## Toxoplasma gondii glucose-6-phosphate isomerase GPI (TGGT1_283780)

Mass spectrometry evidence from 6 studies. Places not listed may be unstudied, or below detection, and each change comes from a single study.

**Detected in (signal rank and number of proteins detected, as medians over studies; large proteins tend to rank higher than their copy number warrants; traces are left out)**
tachyzoites; no. 400 of 4400 (3 studies, 310 to 760)
cultured cells; no. 530 of 2600 (1 study)

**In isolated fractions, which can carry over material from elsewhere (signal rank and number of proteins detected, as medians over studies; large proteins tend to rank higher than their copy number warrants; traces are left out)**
tachyzoites, secreted proteins; no. 140 of 610 (1 study)

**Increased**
1% oxygen vs 21% oxygen, in parasites with wild-type TgPRO — Toxoplasma gondii tachyzoites (RH dKU80 background) complemented with TgPRO, grown in human fibroblasts and isolated — 1.4x (n=3)
1% oxygen vs 21% oxygen, in parasites with RNA-binding-deficient TgPRO mutant — Toxoplasma gondii tachyzoites (RH dKU80 background) complemented with TgPRO, grown in human fibroblasts and isolated — 1.4x (n=3)